# SPRY domain-containing protein 7 (SPRYD7), Bos taurus

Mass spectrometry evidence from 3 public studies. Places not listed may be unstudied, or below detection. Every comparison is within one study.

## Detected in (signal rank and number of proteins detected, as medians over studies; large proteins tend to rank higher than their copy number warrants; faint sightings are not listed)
  myoblasts — #1300 of 4800 (1 study)
  anterior pituitary — #2100 of 3800 (1 study)
  granulosa cells — #2800 of 4100 (1 study)